Lens proteome of 6-week-old mice lacking betaB3-crystallin compared with wild type

Whole lenses from 6-week-old mice with a CRISPR/Cas9 deletion of the Crybb3 promoter were compared with wild-type C57BL/6 lenses. The deletion abolishes expression of betaB3-crystallin, a structural beta-crystallin of lens fibre cells. Mutations in the human gene cause early-onset cataract.

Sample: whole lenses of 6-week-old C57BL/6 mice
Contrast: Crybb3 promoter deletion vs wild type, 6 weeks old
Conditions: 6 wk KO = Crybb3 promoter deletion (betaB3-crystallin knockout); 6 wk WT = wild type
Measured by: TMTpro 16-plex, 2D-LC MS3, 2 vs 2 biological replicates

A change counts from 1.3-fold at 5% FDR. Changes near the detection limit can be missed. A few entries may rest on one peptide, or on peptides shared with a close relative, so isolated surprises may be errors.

Of 2796 proteins compared, 2 were higher and 2 lower in “6 wk KO” than in “6 wk WT”.

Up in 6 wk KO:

| gene | protein id | protein | fold | q |
| --- | --- | --- | --- | --- |
| Hspe1 | Q64433 | 10 kDa heat shock protein, mitochondrial | 1.8-fold | 0.02 |

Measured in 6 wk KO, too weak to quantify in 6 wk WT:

| gene | accession | protein | replicates detected |
| --- | --- | --- | --- |
| Smap2 | Q7TN29 | Stromal membrane-associated protein 2 | 2/2 |

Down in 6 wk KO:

| gene name | accession | description | fold | q |
| --- | --- | --- | --- | --- |
| Crybb3 | Q9JJU9 | Beta-crystallin B3 | 13-fold | 6e-07 |
| Aqp5 | Q9WTY4 | Aquaporin-5 | 2.2-fold | 0.03 |

Few proteins differ apart from betaB3-crystallin, which drops about 13-fold. The remaining signal sits near the cross-talk floor of isobaric tags. Aquaporin-5 is lower and the mitochondrial chaperonin Hspe1 is higher in knockout lenses.